acdh-1 Acyl CoA DeHydrogenase in Caenorhabditis elegans

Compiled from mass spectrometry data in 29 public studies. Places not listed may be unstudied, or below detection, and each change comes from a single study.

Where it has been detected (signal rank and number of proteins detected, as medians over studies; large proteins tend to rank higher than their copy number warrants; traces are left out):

  intestine: no. 34 of 2100 (1 study)
  whole animal: no. 74 of 4700 (4 studies, 34 to 240)
  adult worm: no. 72 of 2100 (1 study)
  young adult: no. 120 of 3000 (4 studies, 47 to 610)
  whole organism: no. 150 of 4100 (6 studies, 63 to 230)
  whole body: no. 230 of 3300 (8 studies, middle half 78 to 700)
  gonad: no. 320 of 2500 (1 study)
  larva: no. 820 of 3300 (1 study)
  embryo: no. 740 of 1900 (1 study)

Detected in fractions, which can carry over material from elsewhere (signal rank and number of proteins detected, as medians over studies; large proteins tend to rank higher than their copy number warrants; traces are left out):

  whole animal, insoluble fraction: no. 160 of 3900 (1 study)
  whole-animal lysate, insoluble fraction: no. 270 of 2700 (1 study)
  larva, soluble fraction: no. 180 of 790 (1 study)
  whole-animal lysate, soluble fraction: no. 520 of 4000 (1 study)
  whole animal, polysomes: no. 480 of 2900 (1 study)

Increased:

  whole daf-2(e1370) mutant Caenorhabditis elegans larvae | L3 larvae (exiting dauer) vs dauer larvae | quantified only in L3 larva (n=3)
  whole adult C. elegans worms | daf-2(e1370) vs wild type, both at day 15 of adulthood | 2.7x (n=4)

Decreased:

  single whole adult Caenorhabditis elegans worms | adult day 10 vs adult day 1 | 45x (n=10)
  single whole adult Caenorhabditis elegans worms | adult day 5 vs adult day 1 | 14x (n=11)
  single whole adult Caenorhabditis elegans worms | adult day 10 vs adult day 5 | 3.3x (n=10)
  insoluble protein aggregates from Caenorhabditis elegans | day 6 vs day 0, wild type | 12x (n=3)
  whole Caenorhabditis elegans worms | ufd-3 mutant vs wild type | 1.7x (n=3)
  soluble fraction of lysate from non-synchronized hsp-17 deletion Caenorhabditis elegans heated at 37 °C | added Sip1 vs no added chaperone | 1.8x (n=4)
  whole adult C. elegans worms | day 5 vs day 1 of adulthood, wild type | 5.2x (n=4)
  whole adult C. elegans worms | day 15 vs day 1 of adulthood, wild type | 3.9x (n=4)
  whole adult Caenorhabditis elegans worms fed E. coli HT115 | ncl-1 RNAi vs control RNAi at adult day 2 | 2.5x (n=5)
  whole adult Caenorhabditis elegans worms fed E. coli HT115 | ncl-1 RNAi vs control RNAi at adult day 6 | 1.9x (n=5)
  whole adult Caenorhabditis elegans worms fed E. coli HT115 | adult day 12 vs adult day 2, both control RNAi | 1.8x (n=5)
  whole adult Caenorhabditis elegans wild-type N2 worms | Pseudomonas aeruginosa PA14 infection vs E. coli OP50 in wild-type worms | 8x (n=5)
  whole adult Caenorhabditis elegans npr-8 mutant worms | Pseudomonas aeruginosa PA14 infection vs E. coli OP50 in npr-8 mutant worms | 21x (n=5)
  whole 4-day-old adult Caenorhabditis elegans EG1285 unc-47p::GFP GABAergic reporter worms | 200 µg/mL silica nanoparticles vs water mock control | 3.5x (n=6)
  whole wild-type Caenorhabditis elegans worms grown on E. coli | metformin (100 mM) vs untreated, in wild-type worms | 2.9x (n=3)

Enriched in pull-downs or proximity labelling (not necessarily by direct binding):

  GFP-Trap pull-downs from Caenorhabditis elegans | GCN-1 pull-down vs N2 control | 220x (n=3)

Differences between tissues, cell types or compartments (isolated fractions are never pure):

  Caenorhabditis elegans | gonad vs intestine, single-worm tissue | 16x lower (n=6)
  Caenorhabditis elegans | gonad vs intestine, tissue pooled from five worms | 28x lower (n=4)
  Caenorhabditis elegans | gonad vs intestine | 31x lower (n=3)